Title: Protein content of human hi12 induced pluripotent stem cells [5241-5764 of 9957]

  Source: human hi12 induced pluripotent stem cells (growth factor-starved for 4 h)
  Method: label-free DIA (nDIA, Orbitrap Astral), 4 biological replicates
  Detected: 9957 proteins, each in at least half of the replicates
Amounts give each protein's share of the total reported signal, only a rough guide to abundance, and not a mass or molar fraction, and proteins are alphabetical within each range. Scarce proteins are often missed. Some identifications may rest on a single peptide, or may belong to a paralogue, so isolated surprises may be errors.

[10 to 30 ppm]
  ABCC4 ATP-binding cassette sub-family C member 4
  ABCD2 ATP-binding cassette sub-family D member 2
  ABHD17B Alpha/beta hydrolase domain-containing protein 17B
  ABHD4 (Lyso)-N-acylphosphatidylethanolamine lipase
  ACBD5 Acyl-CoA-binding domain-containing protein 5
  ACSF3 Malonate--CoA ligase ACSF3, mitochondrial
  ACTR5 Actin-related protein 5
  ACTR8 Actin-related protein 8
  AGAP1 Arf-GAP with GTPase, ANK repeat and PH domain-containing protein 1
  AHR Aryl hydrocarbon receptor
  AIF1L Allograft inflammatory factor 1-like
  AIFM2 Ferroptosis suppressor protein 1
  AKT1 RAC-alpha serine/threonine-protein kinase
  ALDH1L2 Mitochondrial 10-formyltetrahydrofolate dehydrogenase
  ALPK3 Alpha-protein kinase 3
  AMMECR1 Nuclear protein AMMECR1
  AMZ2 Archaemetzincin-2
  ANK1 Ankyrin-1
  ANKRD27 Ankyrin repeat domain-containing protein 27
  ANKRD50 Ankyrin repeat domain-containing protein 50
  AP4S1 AP-4 complex subunit sigma-1
  APBB1 Amyloid beta precursor protein binding family B member 1
  ARHGAP29 Rho GTPase-activating protein 29
  ARID3A AT-rich interactive domain-containing protein 3A
  ARL14EP ARL14 effector protein
  ARL2BP ADP-ribosylation factor-like protein 2-binding protein
  ARSB Arylsulfatase B
  ASB3 Ankyrin repeat and SOCS box protein 3
  ATE1 Arginyl-tRNA--protein transferase 1
  ATG13 Autophagy-related protein 13
  ATL1 Atlastin-1
  ATP2B4 Plasma membrane calcium-transporting ATPase 4
  AXIN2 Axin-2
  AXL Tyrosine-protein kinase receptor UFO
  B3GALT6 Beta-1,3-galactosyltransferase 6
  B4GAT1 Beta-1,4-glucuronyltransferase 1
  BCORL1 BCL-6 corepressor-like protein 1
  BLM RecQ-like DNA helicase BLM
  BOLA3 BolA-like protein 3
  BPGM Bisphosphoglycerate mutase
  BRD8 Bromodomain-containing protein 8
  BTRC F-box/WD repeat-containing protein 1A
  BUD31 Protein BUD31 homolog
  C10orf67 Uncharacterized protein C10orf67, mitochondrial
  C18orf21 UPF0711 protein C18orf21
  C8orf82 UPF0598 protein C8orf82
  CAAP1 Caspase activity and apoptosis inhibitor 1
  CAB39L Calcium-binding protein 39-like
  CANT1 Soluble calcium-activated nucleotidase 1
  CAPN15 Calpain-15
  CARD11 Caspase recruitment domain-containing protein 11
  CARD19 Caspase recruitment domain-containing protein 19
  CARD9 Caspase recruitment domain-containing protein 9
  CARMIL2 Capping protein, Arp2/3 and myosin-I linker protein 2
  CASC3 Protein CASC3
  CASKIN2 Caskin-2
  CCDC22 Coiled-coil domain-containing protein 22
  CCDC88A Girdin
  CCDC91 Coiled-coil domain-containing protein 91
  CCNC Cyclin-C
  CCNH Cyclin-H
  CCNT1 Cyclin-T1
  CCNY Cyclin-Y
  CDC42EP1 Cdc42 effector protein 1
  CDC45 Cell division control protein 45 homolog
  CDCA2 Cell division cycle-associated protein 2
  CDK13 Cyclin-dependent kinase 13
  CENPS Centromere protein S
  CEP192 Centrosomal protein of 192 kDa
  CEP85 Centrosomal protein of 85 kDa
  CGAS Cyclic GMP-AMP synthase
  CHEK2 Serine/threonine-protein kinase Chk2
  CHKA Choline kinase alpha
  CHPF2 Chondroitin sulfate glucuronyltransferase
  CIZ1 Cip1-interacting zinc finger protein
  CLCN2 Chloride channel protein 2
  CNNM3 Metal transporter CNNM3
  CNPY4 Protein canopy homolog 4
  COG8 Conserved oligomeric Golgi complex subunit 8
  COL1A1 Collagen alpha-1(I) chain
  COMMD3 COMM domain-containing protein 3
  COMMD7 COMM domain-containing protein 7
  COQ6 Ubiquinone biosynthesis monooxygenase COQ6, mitochondrial
  COQ7 NADPH-dependent 3-demethoxyubiquinone 3-hydroxylase, mitochondrial
  COX16 Cytochrome c oxidase assembly protein COX16 homolog, mitochondrial
  COX19 Cytochrome c oxidase assembly protein COX19
  CPEB2 Cytoplasmic polyadenylation element-binding protein 2
  CRADD Death domain-containing protein CRADD
  CRB3 Protein crumbs homolog 3
  CRELD2 Protein disulfide isomerase CRELD2
  CRYBB1 Beta-crystallin B1
  CSNK1G3 Casein kinase I isoform gamma-3
  CTCF Transcriptional repressor CTCF
  CTDNEP1 CTD nuclear envelope phosphatase 1
  CWF19L2 CWF19-like protein 2
  CYBC1 Cytochrome b-245 chaperone 1
  CYP26A1 Cytochrome P450 26A1
  DAAM1 Disheveled-associated activator of morphogenesis 1
  DAPK1 Death-associated protein kinase 1
  DCP2 m7GpppN-mRNA hydrolase
  DDR1 Epithelial discoidin domain-containing receptor 1
  DDX12P Putative ATP-dependent DNA helicase DDX12
  DENND4C DENN domain-containing protein 4C
  DHRS11 Dehydrogenase/reductase SDR family member 11
  DHX35 Probable ATP-dependent RNA helicase DHX35
  DICER1 Endoribonuclease Dicer
  DLG3 Disks large homolog 3
  DLG5 Disks large homolog 5
  DNAI7 Dynein axonemal intermediate chain 7
  DNAJB14 DnaJ homolog subfamily B member 14
  DNAJC16 DnaJ homolog subfamily C member 16
  DOCK9 Dedicator of cytokinesis protein 9
  DPP7 Dipeptidyl peptidase 2
  DSC2 Desmocollin-2
  DSN1 Kinetochore-associated protein DSN1 homolog
  DTL Denticleless protein homolog
  DVL3 Segment polarity protein dishevelled homolog DVL-3
  DYM Dymeclin
  DYRK1A Dual specificity tyrosine-phosphorylation-regulated kinase 1A
  DYRK1B Dual specificity tyrosine-phosphorylation-regulated kinase 1B
  ECSIT Evolutionarily conserved signaling intermediate in Toll pathway, mitochondrial
  EEF2K Eukaryotic elongation factor 2 kinase
  EFCAB3 EF-hand calcium-binding domain-containing protein 3
  ELAVL2 ELAV-like protein 2
  ELF2 ETS-related transcription factor Elf-2
  ELL RNA polymerase II elongation factor ELL
  ELOVL5 Very long chain fatty acid elongase 5
  EMC4 ER membrane protein complex subunit 4
  EMC6 ER membrane protein complex subunit 6
  EML2 Echinoderm microtubule-associated protein-like 2
  EPB41L1 Band 4.1-like protein 1
  EPHX2 Bifunctional epoxide hydrolase 2
  ESRG Embryonic stem cell-related gene protein
  ETFDH Electron transfer flavoprotein-ubiquinone oxidoreductase, mitochondrial
  ETNK1 Ethanolamine kinase 1
  ETV6 Transcription factor ETV6
  EXT2 Exostosin-2
  FAM114A1 Protein NOXP20
  FAM120B Constitutive coactivator of peroxisome proliferator-activated receptor gamma
  FAM184A Protein FAM184A
  FAM20B Glycosaminoglycan xylosylkinase
  FAM32A Protein FAM32A
  FAM83G Protein FAM83G
  FBLN1 Fibulin-1
  FGFR1OP2 FGFR1 oncogene partner 2
  FGL2 Fibroleukin
  FOXK1 Forkhead box protein K1
  FOXK2 Forkhead box protein K2
  FPGS Folylpolyglutamate synthase, mitochondrial
  FRA10AC1 Protein FRA10AC1
  FUCA2 Plasma alpha-L-fucosidase
  GABRB3 Gamma-aminobutyric acid receptor subunit beta-3
  GALC Galactocerebrosidase
  GALK2 N-acetylgalactosamine kinase
  GALNT3 Polypeptide N-acetylgalactosaminyltransferase 3
  GAP43 Neuromodulin
  GATM Glycine amidinotransferase, mitochondrial
  GBP2 Guanylate-binding protein 2
  GCFC2 Intron Large complex component GCFC2
  GEMIN7 Gem-associated protein 7
  GFM2 Ribosome-releasing factor 2, mitochondrial
  GLCCI1 Glucocorticoid-induced transcript 1 protein
  GMEB2 Glucocorticoid modulatory element-binding protein 2
  GMIP GEM-interacting protein
  GNB1L Guanine nucleotide-binding protein subunit beta-like protein 1
  GNB4 Guanine nucleotide-binding protein subunit beta-4
  GNG2 Guanine nucleotide-binding protein G(I)/G(S)/G(O) subunit gamma-2
  GNG4 Guanine nucleotide-binding protein G(I)/G(S)/G(O) subunit gamma-4
  GNPAT Dihydroxyacetone phosphate acyltransferase
  GPBP1L1 Vasculin-like protein 1
  GPD1L Glycerol-3-phosphate dehydrogenase 1-like protein
  GPN3 GPN-loop GTPase 3
  GRN Progranulin
  GSE1 Genetic suppressor element 1
  GTPBP2 GTP-binding protein 2
  GTPBP8 GTP-binding protein 8
  H3C15 Histone H3.2
  HAUS8 HAUS augmin-like complex subunit 8
  HCLS1 Hematopoietic lineage cell-specific protein
  HDDC3 Guanosine-3',5'-bis(diphosphate) 3'-pyrophosphohydrolase MESH1
  HEATR5B HEAT repeat-containing protein 5B
  HELZ2 3'-5' exoribonuclease HELZ2
  HEMK2 Methyltransferase HEMK2
  HJURP Holliday junction recognition protein
  HLA-DOA HLA class II histocompatibility antigen, DO alpha chain
  HMGCR 3-hydroxy-3-methylglutaryl-coenzyme A reductase
  HOOK2 Protein Hook homolog 2
  HPS5 BLOC-2 complex member HPS5
  HS1BP3 HCLS1-binding protein 3
  HS2ST1 Heparan sulfate 2-O-sulfotransferase 1
  HSPG2 Basement membrane-specific heparan sulfate proteoglycan core protein
  IAH1 Isoamyl acetate-hydrolyzing esterase 1 homolog
  IBTK Inhibitor of Bruton tyrosine kinase
  ICMT Protein-S-isoprenylcysteine O-methyltransferase
  IDO1 Indoleamine 2,3-dioxygenase 1
  IFIT5 Interferon-induced protein with tetratricopeptide repeats 5
  IFRD2 Interferon-related developmental regulator 2
  IFT74 Intraflagellar transport protein 74 homolog
  INO80 Chromatin-remodeling ATPase INO80
  INTS14 Integrator complex subunit 14
  ISG20L2 Interferon-stimulated 20 kDa exonuclease-like 2
  ITGA1 Integrin alpha-1
  ITGB4 Integrin beta-4
  ITPKC Inositol-trisphosphate 3-kinase C
  JAK1 Tyrosine-protein kinase JAK1
  JMY Junction-mediating and -regulatory protein
  KANK1 KN motif and ankyrin repeat domain-containing protein 1
  KAT8 Histone acetyltransferase KAT8
  KBTBD7 Kelch repeat and BTB domain-containing protein 7
  KCMF1 E3 ubiquitin-protein ligase KCMF1
  KCT2 Keratinocyte-associated transmembrane protein 2
  KCTD10 BTB/POZ domain-containing adapter for CUL3-mediated RhoA degradation protein 3
  KDM5B Lysine-specific demethylase 5B
  KHDC4 KH homology domain-containing protein 4
  KLHL42 Kelch-like protein 42
  KLHL9 Kelch-like protein 9
  KTI12 Protein KTI12 homolog
  LAMA1 Laminin subunit alpha-1
  LENG8 Leukocyte receptor cluster member 8
  LETMD1 LETM1 domain-containing protein 1
  LONP2 Lon protease homolog 2, peroxisomal
  LPCAT2 Lysophosphatidylcholine acyltransferase 2
  LPCAT4 Lysophospholipid acyltransferase LPCAT4
  LRCH4 Leucine-rich repeat and calponin homology domain-containing protein 4
  LRRC1 Leucine-rich repeat-containing protein 1
  LRRC8D Volume-regulated anion channel subunit LRRC8D
  MACO1 Macoilin
  MACROH2A2 Core histone macro-H2A.2
  MAD2L1BP MAD2L1-binding protein
  MAGED4 Melanoma-associated antigen D4
  MALSU1 Mitochondrial assembly of ribosomal large subunit protein 1
  MALT1 Mucosa-associated lymphoid tissue lymphoma translocation protein 1
  MANBAL Protein MANBAL
  MAP1LC3A Microtubule-associated protein 1 light chain 3 alpha
  MAP2K7 Dual specificity mitogen-activated protein kinase kinase 7
  MAP4K5 Mitogen-activated protein kinase kinase kinase kinase 5
  MAP7D2 MAP7 domain-containing protein 2
  MAP7D3 MAP7 domain-containing protein 3
  MAPK15 Mitogen-activated protein kinase 15
  MAPK4 Mitogen-activated protein kinase 4
  MAPK7 Mitogen-activated protein kinase 7
  MAPRE3 Microtubule-associated protein RP/EB family member 3
  MAST2 Microtubule-associated serine/threonine-protein kinase 2
  MCCC1 Methylcrotonoyl-CoA carboxylase subunit alpha, mitochondrial
  MCUR1 Mitochondrial calcium uniporter regulator 1
  MED22 Mediator of RNA polymerase II transcription subunit 22
  MED28 Mediator of RNA polymerase II transcription subunit 28
  MED31 Mediator of RNA polymerase II transcription subunit 31
  MED6 Mediator of RNA polymerase II transcription subunit 6
  MEF2D Myocyte-specific enhancer factor 2D
  METTL17 Ribosome assembly protein METTL17, mitochondrial
  METTL21A Protein N-lysine methyltransferase METTL21A
  MEX3A RNA-binding protein MEX3A
  MICAL3 [F-actin]-monooxygenase MICAL3
  MICU2 Calcium uptake protein 2, mitochondrial
  MIS18A Protein Mis18-alpha
  MIS18BP1 Mis18-binding protein 1
  MKLN1 Muskelin
  MLLT1 Protein ENL
  MMADHC Cobalamin trafficking protein CblD
  MPC1 Mitochondrial pyruvate carrier 1
  MPDZ Multiple PDZ domain protein
  MRGBP MRG/MORF4L-binding protein
  MRPS18C Small ribosomal subunit protein bS18m
  MT-ND5 NADH-ubiquinone oxidoreductase chain 5
  MTMR10 Myotubularin-related protein 10
  MTMR4 Phosphatidylinositol-3,5-bisphosphate 3-phosphatase MTMR4
  MYLK Myosin light chain kinase, smooth muscle
  MYO19 Unconventional myosin-XIX
  MYO1D Unconventional myosin-Id
  MYSM1 Deubiquitinase MYSM1
  NAA38 N-alpha-acetyltransferase 38, NatC auxiliary subunit
  NARF Nuclear prelamin A recognition factor
  NAV3 Neuron navigator 3
  NBEA Neurobeachin
  NCS1 Neuronal calcium sensor 1
  NDUFAF1 Complex I intermediate-associated protein 30, mitochondrial
  NDUFV3 NADH dehydrogenase [ubiquinone] flavoprotein 3, mitochondrial
  NEXN Nexilin
  NFKB1 Nuclear factor NF-kappa-B p105 subunit
  NFKBIB NF-kappa-B inhibitor beta
  NFRKB Nuclear factor related to kappa-B-binding protein
  NHSL1 NHS-like protein 1
  NHSL2 NHS-like protein 2
  NID1 Nidogen-1
  NMNAT1 Nicotinamide/nicotinic acid mononucleotide adenylyltransferase 1
  NOL8 Nucleolar protein 8
  NOMO1 BOS complex subunit NOMO1
  NOTCH1 Neurogenic locus notch homolog protein 1
  NOTCH3 Neurogenic locus notch homolog protein 3
  NPAS2 Neuronal PAS domain-containing protein 2
  NRDE2 Nuclear exosome regulator NRDE2
  NSD1 Histone-lysine N-methyltransferase, H3 lysine-36 specific
  NSD2 Histone-lysine N-methyltransferase NSD2
  NSD3 Histone-lysine N-methyltransferase NSD3
  NSMCE4A Non-structural maintenance of chromosomes element 4 homolog A
  NSRP1 Nuclear speckle splicing regulatory protein 1
  NT5E 5'-nucleotidase
  NUBPL Iron-sulfur cluster transfer protein NUBPL
  NUFIP1 FMR1-interacting protein NUFIP1
  OBSL1 Obscurin-like protein 1
  ODR4 Protein odr-4 homolog
  OFD1 Centriole and centriolar satellite protein OFD1
  OIP5 Protein Mis18-beta
  OPA3 Optic atrophy 3 protein
  OPLAH 5-oxoprolinase
  OSBPL5 Oxysterol-binding protein-related protein 5
  OSGEPL1 tRNA N6-adenosine threonylcarbamoyltransferase, mitochondrial
  OTX2 Homeobox protein OTX2
  OXR1 Oxidation resistance protein 1
  PARP2 Poly [ADP-ribose] polymerase 2
  PARS2 Probable proline--tRNA ligase, mitochondrial
  PASK PAS domain-containing serine/threonine-protein kinase
  PATZ1 POZ-, AT hook-, and zinc finger-containing protein 1
  PAXIP1 PAX-interacting protein 1
  PBX2 Pre-B-cell leukemia transcription factor 2
  PCDHB2 Protocadherin beta-2
  PDE4DIP Myomegalin
  PDGFRB Platelet-derived growth factor receptor beta
  PDK3 [Pyruvate dehydrogenase (acetyl-transferring)] kinase isozyme 3, mitochondrial
  PDPN Podoplanin
  PDZD4 PDZ domain-containing protein 4
  PEDS1 Plasmanylethanolamine desaturase 1
  PEX13 Peroxisomal membrane protein PEX13
  PHC1 Polyhomeotic-like protein 1
  PI4KB Phosphatidylinositol 4-kinase beta
  PIGU GPI-anchor transamidase component PIGU
  PIK3R1 Phosphatidylinositol 3-kinase regulatory subunit alpha
  PIK3R2 Phosphatidylinositol 3-kinase regulatory subunit beta
  PIMREG Protein PIMREG
  PITPNM1 Membrane-associated phosphatidylinositol transfer protein 1
  PKP3 Plakophilin-3
  PLA2G15 Lysosomal phospholipase A and acyltransferase
  PLD2 Phospholipase D2
  PLEKHA6 Pleckstrin homology domain-containing family A member 6
  PLEKHF1 Pleckstrin homology domain-containing family F member 1
  PLPP3 Phospholipid phosphatase 3
  PNMA1 Paraneoplastic antigen Ma1
  POLE2 DNA polymerase epsilon subunit 2
  POLR3G DNA-directed RNA polymerase III subunit RPC7
  POP5 Ribonuclease P/MRP protein subunit POP5
  PPCDC Phosphopantothenoylcysteine decarboxylase
  PPP1R13L RelA-associated inhibitor
  PPP1R21 Protein phosphatase 1 regulatory subunit 21
  PPP4R3B Serine/threonine-protein phosphatase 4 regulatory subunit 3B
  PRDM10 PR domain zinc finger protein 10
  PRDM14 PR domain zinc finger protein 14
  PREPL Prolyl endopeptidase-like
  PRKCA Protein kinase C alpha type
  PRKCE Protein kinase C epsilon type
  PRKRIP1 PRKR-interacting protein 1
  PRUNE1 Exopolyphosphatase PRUNE1
  PSEN1 Presenilin-1
  PTGR2 Prostaglandin reductase 2
  PTTG1 Securin
  PWWP2A PWWP domain-containing protein 2A
  RAB11FIP4 Rab11 family-interacting protein 4
  RAB20 Ras-related protein Rab-20
  RAB32 Ras-related protein Rab-32
  RAC2 Ras-related C3 botulinum toxin substrate 2
  RAD51 DNA repair protein RAD51 homolog 1
  RAD51AP1 RAD51-associated protein 1
  RALGAPA1 Ral GTPase-activating protein subunit alpha-1
  RAPGEF1 Rap guanine nucleotide exchange factor 1
  RAPGEF2 Rap guanine nucleotide exchange factor 2
  RAPGEF6 Rap guanine nucleotide exchange factor 6
  RARRES2 Retinoic acid receptor responder protein 2
  RASA2 Ras GTPase-activating protein 2
  RASA3 Ras GTPase-activating protein 3
  RBBP8 DNA endonuclease RBBP8
  RBFA Putative ribosome-binding factor A, mitochondrial
  RBMX2 RNA-binding motif protein, X-linked 2
  RC3H1 Roquin-1
  RCCD1 RCC1 domain-containing protein 1
  RECQL4 ATP-dependent DNA helicase Q4
  REEP4 Receptor expression-enhancing protein 4
  RERE Arginine-glutamic acid dipeptide repeats protein
  RETREG2 Reticulophagy regulator 2
  RFX3 Transcription factor RFX3
  RING1 E3 ubiquitin-protein ligase RING1
  RIPK2 Receptor-interacting serine/threonine-protein kinase 2
  RMC1 Regulator of MON1-CCZ1 complex
  RMND5A E3 ubiquitin-protein transferase RMND5A
  RNASEH2B Ribonuclease H2 subunit B
  RNF220 E3 ubiquitin-protein ligase RNF220
  RNF31 E3 ubiquitin-protein ligase RNF31
  RNF6 E3 ubiquitin-protein ligase RNF6
  RPS6KB2 Ribosomal protein S6 kinase beta-2
  RSAD1 Radical S-adenosyl methionine domain-containing protein 1, mitochondrial
  RXRB Retinoic acid receptor RXR-beta
  SAMD4B Protein Smaug homolog 2
  SCO2 Protein SCO2 homolog, mitochondrial
  SCYL3 Protein-associating with the carboxyl-terminal domain of ezrin
  SDE2 Splicing regulator SDE2
  SDHC Succinate dehydrogenase cytochrome b560 subunit, mitochondrial
  SEC22A Vesicle-trafficking protein SEC22a
  SELENOO Protein adenylyltransferase SelO, mitochondrial
  SENP1 Sentrin-specific protease 1
  SFXN4 Sideroflexin-4
  SHKBP1 SH3KBP1-binding protein 1
  SIGIRR Single Ig IL-1-related receptor
  SIK3 Serine/threonine-protein kinase SIK3
  SIKE1 Suppressor of IKBKE 1
  SLC25A15 Mitochondrial ornithine transporter 1
  SLC27A1 Long-chain fatty acid transport protein 1
  SLC30A5 Proton-coupled zinc antiporter SLC30A5
  SLC30A9 Proton-coupled zinc antiporter SLC30A9, mitochondrial
  SLC31A1 High affinity copper uptake protein 1
  SLC36A1 Proton-coupled amino acid transporter 1
  SLC49A4 Solute carrier family 49 member 4
  SLC7A2 Cationic amino acid transporter 2
  SLIT1 Slit homolog 1 protein
  SMCR8 Guanine nucleotide exchange protein SMCR8
  SMG6 Telomerase-binding protein EST1A
  SMG9 Nonsense-mediated mRNA decay factor SMG9
  SMN1 Survival motor neuron protein
  SNIP1 Smad nuclear-interacting protein 1
  SNTG1 Gamma-1-syntrophin
  SNX11 Sorting nexin-11
  SNX15 Sorting nexin-15
  SNX30 Sorting nexin-30
  SNX33 Sorting nexin-33
  SOAT1 Sterol O-acyltransferase 1
  SOS1 Son of sevenless homolog 1
  SOX15 Transcription factor SOX-15
  SOX3 Transcription factor SOX-3
  SPICE1 Spindle and centriole-associated protein 1
  SPPL2B Signal peptide peptidase-like 2B
  SPRYD7 SPRY domain-containing protein 7
  SRCAP Helicase SRCAP
  STEEP1 STING ER exit protein
  STK4 Serine/threonine-protein kinase 4
  STX17 Syntaxin-17
  STXBP6 Syntaxin-binding protein 6
  SUFU Suppressor of fused homolog
  SV2A Synaptic vesicle glycoprotein 2A
  SYNJ2 Synaptojanin-2
  SYS1 Protein SYS1 homolog
  SYT2 Synaptotagmin-2
  TAB2 TGF-beta-activated kinase 1 and MAP3K7-binding protein 2
  TAF12 Transcription initiation factor TFIID subunit 12
  TAF1A TATA box-binding protein-associated factor RNA polymerase I subunit A
  TAF1L Transcription initiation factor TFIID subunit 1-like
  TAF2 Transcription initiation factor TFIID subunit 2
  TAF5 Transcription initiation factor TFIID subunit 5
  TAF7 Transcription initiation factor TFIID subunit 7
  TANGO6 Transport and Golgi organization protein 6 homolog
  TAP1 Antigen peptide transporter 1
  TAP2 Antigen peptide transporter 2
  TASOR2 Protein TASOR 2
  TAX1BP1 Tax1-binding protein 1
  TBC1D10B TBC1 domain family member 10B
  TBC1D22A TBC1 domain family member 22A
  TCF12 Transcription factor 12
  TCF25 Ribosome quality control complex subunit TCF25
  TDG G/T mismatch-specific thymine DNA glycosylase
  TEAD1 Transcriptional enhancer factor TEF-1
  TEFM Transcription elongation factor, mitochondrial
  TERF2 Telomeric repeat-binding factor 2
  TFAP4 Transcription factor AP-4
  TGFB1 Transforming growth factor beta-1 proprotein
  TGIF1 Homeobox protein TGIF1
  THBS2 Thrombospondin-2
  TLK2 Serine/threonine-protein kinase tousled-like 2
  TMEM115 Transmembrane protein 115
  TMEM123 Porimin
  TMEM160 Transmembrane protein 160
  TMEM9 Proton-transporting V-type ATPase complex assembly regulator TMEM9
  TNIP1 TNFAIP3-interacting protein 1
  TOP3A DNA topoisomerase 3-alpha
  TOR3A Torsin-3A
  TPD52L1 Tumor protein D53
  TRAPPC2/TRAPPC2B Trafficking protein particle complex subunit 2
  TRAPPC6B Trafficking protein particle complex subunit 6B
  TRIM4 E3 ubiquitin-protein ligase TRIM4
  TRIO Triple functional domain protein
  TRMT11 tRNA (guanine(10)-N(2))-methyltransferase TRMT11
  TRPT1 tRNA 2'-phosphotransferase 1
  TRUB2 Pseudouridylate synthase TRUB2, mitochondrial
  TSC22D4 TSC22 domain family protein 4
  TSEN54 tRNA-splicing endonuclease subunit Sen54
  TTF1 Transcription termination factor 1
  TUT4 Terminal uridylyltransferase 4
  TUT7 Terminal uridylyltransferase 7
  UBIAD1 UbiA prenyltransferase domain-containing protein 1
  UBR2 E3 ubiquitin-protein ligase UBR2
  UBTD2 Ubiquitin domain-containing protein 2
  UGCG Ceramide glucosyltransferase
  UNC13A Protein unc-13 homolog A
  UQCC3 Ubiquinol-cytochrome-c reductase complex assembly factor 3
  UQCC5 Ubiquinol-cytochrome c reductase complex assembly factor 5
  URGCP Up-regulator of cell proliferation
  USF3 Basic helix-loop-helix domain-containing protein USF3
  VARS2 Valine--tRNA ligase, mitochondrial
  VMA12 Vacuolar ATPase assembly protein VMA12
  VPS39 Vam6/Vps39-like protein
  VPS41 Vacuolar protein sorting-associated protein 41 homolog
  VPS53 Vacuolar protein sorting-associated protein 53 homolog
  VPS72 Vacuolar protein sorting-associated protein 72 homolog
  VRK3 Serine/threonine-protein kinase VRK3
  WDCP WD repeat and coiled-coil-containing protein
  WDFY3 WD repeat and FYVE domain-containing protein 3
  WDR35 WD repeat-containing protein 35
  WDR37 WD repeat-containing protein 37
  WDR45 WD repeat domain phosphoinositide-interacting protein 4
  WDR62 WD repeat-containing protein 62
  WDR76 WD repeat-containing protein 76
  WDR89 WD repeat-containing protein 89
  WDR91 WD repeat-containing protein 91
  WIPI2 WD repeat domain phosphoinositide-interacting protein 2
  WRN Bifunctional 3'-5' exonuclease/ATP-dependent helicase WRN
  ZBTB10 Zinc finger and BTB domain-containing protein 10
  ZBTB8OS Protein archease
  ZCCHC10 Zinc finger CCHC domain-containing protein 10
  ZCCHC4 rRNA N(6)-adenosine-methyltransferase ZCCHC4
  ZDHHC17 Palmitoyltransferase ZDHHC17
  ZFAND1 AN1-type zinc finger protein 1
  ZFYVE1 Zinc finger FYVE domain-containing protein 1
  ZFYVE16 Zinc finger FYVE domain-containing protein 16
  ZIC2 Zinc finger protein ZIC 2
  ZNF219 Zinc finger protein 219
  ZNF292 Zinc finger protein 292
  ZNF92 Zinc finger protein 92
  ZYG11B Protein zyg-11 homolog B